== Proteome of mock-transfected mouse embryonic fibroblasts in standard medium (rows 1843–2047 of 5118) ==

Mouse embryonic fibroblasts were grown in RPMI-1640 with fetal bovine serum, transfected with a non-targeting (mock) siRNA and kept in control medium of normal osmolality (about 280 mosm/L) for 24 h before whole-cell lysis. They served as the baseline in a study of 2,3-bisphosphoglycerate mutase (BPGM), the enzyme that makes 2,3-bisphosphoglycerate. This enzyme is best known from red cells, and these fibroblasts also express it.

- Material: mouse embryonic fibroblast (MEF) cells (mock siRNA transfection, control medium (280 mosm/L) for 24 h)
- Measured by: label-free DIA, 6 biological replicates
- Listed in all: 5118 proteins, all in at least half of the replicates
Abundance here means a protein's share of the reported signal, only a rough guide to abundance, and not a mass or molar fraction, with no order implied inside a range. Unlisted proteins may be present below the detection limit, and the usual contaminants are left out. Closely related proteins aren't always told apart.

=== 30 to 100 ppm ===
- Aaas Aladin [P58742]
- Acadsb Short/branched chain specific acyl-CoA dehydrogenase, mitochondrial [Q9DBL1]
- Acot13 Acyl-coenzyme A thioesterase 13 [Q9CQR4]
- Acta1 Actin, alpha skeletal muscle [P68134]
- Adi1 Acireductone dioxygenase [Q99JT9]
- Adpgk ADP-dependent glucokinase [Q8VDL4]
- Ak1 Adenylate kinase isoenzyme 1 [Q9R0Y5]
- Akr1b7/Akr1b8 Aldo-keto reductase family 1 member B7 [P21300]
- Aldh6a1 Methylmalonate-semialdehyde/malonate-semialdehyde dehydrogenase [acylating], mitochondrial [Q9EQ20]
- Alg5 Dolichyl-phosphate beta-glucosyltransferase [Q9DB25]
- Amer1 APC membrane recruitment protein 1 [Q7TS75]
- Anp32e Acidic leucine-rich nuclear phosphoprotein 32 family member E [P97822]
- Ap1m1 AP-1 complex subunit mu-1 [P35585]
- Apeh Acylamino-acid-releasing enzyme [Q8R146]
- Apmap Adipocyte plasma membrane-associated protein [Q9D7N9]
- Arf6 ADP-ribosylation factor 6 [P62331]
- Arfgap2 ADP-ribosylation factor GTPase-activating protein 2 [Q99K28]
- Arl2 ADP-ribosylation factor-like protein 2 [Q9D0J4]
- Arl3 ADP-ribosylation factor-like protein 3 [Q9WUL7]
- Aurkb Aurora kinase B [O70126]
- B4galt1 Beta-1,4-galactosyltransferase 1 [P15535]
- Bax Apoptosis regulator BAX [Q07813]
- Blvrb Flavin reductase (NADPH) [Q923D2]
- Brd2 Bromodomain-containing protein 2 [Q7JJ13]
- Carnmt1 Carnosine N-methyltransferase [Q80UY1]
- Cdc42ep1 Cdc42 effector protein 1 [Q91W92]
- Cdk5rap3 CDK5 regulatory subunit-associated protein 3 [Q99LM2]
- Cdk7 Cyclin-dependent kinase 7 [Q03147]
- Cebpz CCAAT/enhancer-binding protein zeta [P53569]
- Cenpv Centromere protein V [Q9CXS4]
- Cep55 Centrosomal protein of 55 kDa [Q8BT07]
- Cfap20 Cilia- and flagella-associated protein 20 [Q8BTU1]
- Clpx ATP-dependent clpX-like chaperone, mitochondrial [Q9JHS4]
- Cops8 COP9 signalosome complex subunit 8 [Q8VBV7]
- Cpne1 Copine-1 [Q8C166]
- Cpsf2 Cleavage and polyadenylation specificity factor subunit 2 [O35218]
- Cpsf3 Cleavage and polyadenylation specificity factor subunit 3 [Q9QXK7]
- Cpt2 Carnitine O-palmitoyltransferase 2, mitochondrial [P52825]
- Ctdspl2 CTD small phosphatase-like protein 2 [Q8BG15]
- Cyrib CYFIP-related Rac1 interactor B [Q921M7]
- Dap3 Small ribosomal subunit protein mS29 [Q9ER88]
- Dcaf13 DDB1- and CUL4-associated factor 13 [Q6PAC3]
- Dctn4 Dynactin subunit 4 [Q8CBY8]
- Ddx10 Probable ATP-dependent RNA helicase DDX10 [Q80Y44]
- Dhcr24 Delta(24)-sterol reductase [Q8VCH6]
- Dnaaf5 Dynein axonemal assembly factor 5 [B9EJR8]
- Eed Polycomb protein EED [Q921E6]
- Efl1 Elongation factor-like GTPase 1 [Q8C0D5]
- Egfr Epidermal growth factor receptor [Q01279]
- Eloa Elongin-A [Q8CB77]
- Ensa Alpha-endosulfine [P60840]
- Epha2 Ephrin type-A receptor 2 [Q03145]
- Eps8 Epidermal growth factor receptor kinase substrate 8 [Q08509]
- Ergic3 Endoplasmic reticulum-Golgi intermediate compartment protein 3 [Q9CQE7]
- Esyt2 Extended synaptotagmin-2 [Q3TZZ7]
- Etfdh Electron transfer flavoprotein-ubiquinone oxidoreductase, mitochondrial [Q921G7]
- Exosc6 Exosome complex component MTR3 [Q8BTW3]
- Fabp5 Fatty acid-binding protein 5 [Q05816]
- Fads3 Fatty acid desaturase 3 [Q9JJE7]
- Fam107b Protein FAM107B [Q3TGF2]
- Fam114a1 Protein Noxp20 [Q9D281]
- Fam50a Protein FAM50A [Q9WV03]
- Fhl3 Four and a half LIM domains protein 3 [Q9R059]
- Foxk1 Forkhead box protein K1 [P42128]
- Gapvd1 GTPase-activating protein and VPS9 domain-containing protein 1 [Q6PAR5]
- Gas1 Growth arrest-specific protein 1 [Q01721]
- Ginm1 Glycoprotein integral membrane protein 1 [Q91WR6]
- Gnb2 Guanine nucleotide-binding protein G(I)/G(S)/G(T) subunit beta-2 [P62880]
- Gng5 Guanine nucleotide-binding protein G(I)/G(S)/G(O) subunit gamma-5 [Q80SZ7]
- Gpkow G-patch domain and KOW motifs-containing protein [Q56A08]
- Gpt2 Alanine aminotransferase 2 [Q8BGT5]
- Gstm2 Glutathione S-transferase Mu 2 [P15626]
- Gulp1 PTB domain-containing engulfment adapter protein 1 [Q8K2A1]
- H2-D1 H-2 class I histocompatibility antigen, D-B alpha chain [P01899]
- Heatr3 HEAT repeat-containing protein 3 [Q8BQM4]
- Hexa Beta-hexosaminidase subunit alpha [P29416]
- Hspa4l Heat shock 70 kDa protein 4L [P48722]
- Il10rb Interleukin-10 receptor subunit beta [Q61190]
- Imp3 U3 small nucleolar ribonucleoprotein protein IMP3 [Q921Y2]
- Ints11 Integrator complex subunit 11 [Q9CWS4]
- Ints3 Integrator complex subunit 3 [Q7TPD0]
- Ist1 IST1 homolog [Q9CX00]
- Kdm2a Lysine-specific demethylase 2A [P59997]
- Kif2a Kinesin-like protein KIF2A [P28740]
- Kif2c Kinesin-like protein KIF2C [Q922S8]
- Klc1 Kinesin light chain 1 [O88447]
- Lamb2 Laminin subunit beta-2 [Q61292]
- Lin7c Protein lin-7 homolog C [O88952]
- Lmf2 Lipase maturation factor 2 [Q8C3X8]
- Lrrc40 Leucine-rich repeat-containing protein 40 [Q9CRC8]
- Lsg1 Large subunit GTPase 1 homolog [Q3UM18]
- Luzp1 Leucine zipper protein 1 [Q8R4U7]
- Mdc1 Mediator of DNA damage checkpoint protein 1 [Q5PSV9]
- Metap1 Methionine aminopeptidase 1 [Q8BP48]
- Mgst1 Microsomal glutathione S-transferase 1 [Q91VS7]
- Mpp2 MAGUK p55 subfamily member 2 [Q9WV34]
- Mprip Myosin phosphatase Rho-interacting protein [P97434]
- Mrpl13 Large ribosomal subunit protein uL13m [Q9D1P0]
- Mrpl24 Large ribosomal subunit protein uL24m [Q9CQ06]
- Mrpl3 Large ribosomal subunit protein uL3m [Q99N95]
- Mrpl43 Large ribosomal subunit protein mL43 [Q99N89]
- Mrpl58 Large ribosomal subunit protein mL62 [Q8R035]
- Mrps15 Small ribosomal subunit protein uS15m [Q9DC71]
- Mrps34 Small ribosomal subunit protein mS34 [Q9JIK9]
- Mta1 Metastasis-associated protein MTA1 [Q8K4B0]
- Mtch1 Mitochondrial carrier homolog 1 [Q791T5]
- Mtpn Myotrophin [P62774]
- Naa25 N-alpha-acetyltransferase 25, NatB auxiliary subunit [Q8BWZ3]
- Naa35 N-alpha-acetyltransferase 35, NatC auxiliary subunit [Q6PHQ8]
- Napa Alpha-soluble NSF attachment protein [Q9DB05]
- Ncbp2 Nuclear cap-binding protein subunit 2 [Q9CQ49]
- Ndc1 Nucleoporin NDC1 [Q8VCB1]
- Ndufa13 NADH dehydrogenase [ubiquinone] 1 alpha subcomplex subunit 13 [Q9ERS2]
- Ndufa9 NADH dehydrogenase [ubiquinone] 1 alpha subcomplex subunit 9, mitochondrial [Q9DC69]
- Necap2 Adaptin ear-binding coat-associated protein 2 [Q9D1J1]
- Noc3l Nucleolar complex protein 3 homolog [Q8VI84]
- Nop14 Nucleolar protein 14 [Q8R3N1]
- Nup37 Nucleoporin Nup37 [Q9CWU9]
- Nup43 Nucleoporin Nup43 [P59235]
- Nup54 Nuclear pore complex protein Nup54 [Q8BTS4]
- Oga Protein O-GlcNAcase [Q9EQQ9]
- Ogt UDP-N-acetylglucosamine--peptide N-acetylglucosaminyltransferase 110 kDa subunit [Q8CGY8]
- Osbp Oxysterol-binding protein 1 [Q3B7Z2]
- Pabpn1 Polyadenylate-binding protein 2 [Q8CCS6]
- Parva Alpha-parvin [Q9EPC1]
- Pdcd5 Programmed cell death protein 5 [P56812]
- Pdcl3 Phosducin-like protein 3 [Q8BVF2]
- Pea15 Astrocytic phosphoprotein PEA-15 [Q62048]
- Pgm2 Phosphopentomutase [Q7TSV4]
- Pip4p2 Type 2 phosphatidylinositol 4,5-bisphosphate 4-phosphatase [Q9CZX7]
- Pitpnb Phosphatidylinositol transfer protein beta isoform [P53811]
- Pkn2 Serine/threonine-protein kinase N2 [Q8BWW9]
- Pnp Purine nucleoside phosphorylase [P23492]
- Poglut1 Protein O-glucosyltransferase 1 [Q8BYB9]
- Polr2h DNA-directed RNA polymerases I, II, and III subunit RPABC3 [Q923G2]
- Pom121 Nuclear envelope pore membrane protein POM 121 [Q8K3Z9]
- Ppig Peptidyl-prolyl cis-trans isomerase G [A2AR02]
- Ppp1r7 Protein phosphatase 1 regulatory subunit 7 [Q3UM45]
- Ppp1r9b Neurabin-2 [Q6R891]
- Ppp2r5c Serine/threonine-protein phosphatase 2A 56 kDa regulatory subunit gamma isoform [Q60996]
- Ppp3ca Protein phosphatase 3 catalytic subunit alpha [P63328]
- Prpf38b Pre-mRNA-splicing factor 38B [Q80SY5]
- Ptcd3 Small ribosomal subunit protein mS39 [Q14C51]
- Ptges2 Prostaglandin E synthase 2 [Q8BWM0]
- Ptgs1 Prostaglandin G/H synthase 1 [P22437]
- Ptpn1 Tyrosine-protein phosphatase non-receptor type 1 [P35821]
- Pura Transcriptional activator protein Pur-alpha [P42669]
- Pwp2 Periodic tryptophan protein 2 homolog [Q8BU03]
- Pygb Glycogen phosphorylase, brain form [Q8CI94]
- Rab5a Ras-related protein Rab-5A [Q9CQD1]
- Rab9a Ras-related protein Rab-9A [Q9R0M6]
- Rad51ap1 RAD51-associated protein 1 [Q8C551]
- Rala Ras-related protein Ral-A [P63321]
- Ralb Ras-related protein Ral-B [Q9JIW9]
- Rap2b/Rap2a/Rap2c Ras-related protein Rap-2b [P61226]
- Rbm10 RNA-binding protein 10 [Q99KG3]
- Rbm12 RNA-binding protein 12 [Q8R4X3]
- Rbm7 RNA-binding protein 7 [Q9CQT2]
- Rrp8 Ribosomal RNA-processing protein 8 [Q9DB85]
- Rtf1 RNA polymerase-associated protein RTF1 homolog [A2AQ19]
- Scfd1 Sec1 family domain-containing protein 1 [Q8BRF7]
- Sec13 Protein SEC13 homolog [Q9D1M0]
- Sec63 Translocation protein SEC63 homolog [Q8VHE0]
- Sin3a Paired amphipathic helix protein Sin3a [Q60520]
- Slain2 SLAIN motif-containing protein 2 [Q8CI08]
- Slc44a2 Choline transporter-like protein 2 [Q8BY89]
- Snap29 Synaptosomal-associated protein 29 [Q9ERB0]
- Sptlc2 Serine palmitoyltransferase 2 [P97363]
- Srp14 Signal recognition particle 14 kDa protein [P16254]
- Stag2 Cohesin subunit SA-2 [O35638]
- Stt3b Dolichyl-diphosphooligosaccharide--protein glycosyltransferase subunit STT3B [Q3TDQ1]
- Stxbp1 Syntaxin-binding protein 1 [O08599]
- Supt4h1a/Supt4h1b Transcription elongation factor SPT4-A [P63271]
- Thoc1 THO complex subunit 1 [Q8R3N6]
- Thoc2 THO complex subunit 2 [B1AZI6]
- Tmem126a Transmembrane protein 126A [Q9D8Y1]
- Tmem165 Putative divalent cation/proton antiporter TMEM165 [P52875]
- Tmem63a Mechanosensitive cation channel TMEM63A [Q91YT8]
- Tpm2 Tropomyosin beta chain [P58774]
- Triobp TRIO and F-actin-binding protein [Q99KW3]
- Trip6 Thyroid receptor-interacting protein 6 [Q9Z1Y4]
- Trir Telomerase RNA component interacting RNase [Q9D735]
- Trmt2a tRNA (uracil-5-)-methyltransferase homolog A [Q8BNV1]
- Tubg1 Tubulin gamma-1 chain [P83887]
- Txndc17 Thioredoxin domain-containing protein 17 [Q9CQM5]
- Uba3 NEDD8-activating enzyme E1 catalytic subunit [Q8C878]
- Ubac2 Ubiquitin-associated domain-containing protein 2 [Q8R1K1]
- Ube2o (E3-independent) E2 ubiquitin-conjugating enzyme UBE2O [Q6ZPJ3]
- Ube3a Ubiquitin-protein ligase E3A [O08759]
- Ube4b Ubiquitin conjugation factor E4 B [Q9ES00]
- Ublcp1 Ubiquitin-like domain-containing CTD phosphatase 1 [Q8BGR9]
- Unc119b Protein unc-119 homolog B [Q8C4B4]
- Usp10 Ubiquitin carboxyl-terminal hydrolase 10 [P52479]
- Utp20 Small subunit processome component 20 homolog [Q5XG71]
- Vps16 Vacuolar protein sorting-associated protein 16 homolog [Q920Q4]
- Wars1 Tryptophan--tRNA ligase, cytoplasmic [P32921]
- Wdr26 WD repeat-containing protein 26 [Q8C6G8]
- Wdr46 WD repeat-containing protein 46 [Q9Z0H1]
- Wdr77 Methylosome protein WDR77 [Q99J09]
- Xab2 Pre-mRNA-splicing factor SYF1 [Q9DCD2]
- Xpo4 Exportin-4 [Q9ESJ0]
- Yipf3 Protein YIPF3 [Q3UDR8]
- Zc3h11a Zinc finger CCCH domain-containing protein 11A [Q6NZF1]
- Zfr Zinc finger RNA-binding protein [O88532]
- Znf706 Zinc finger protein 706 [Q9D115]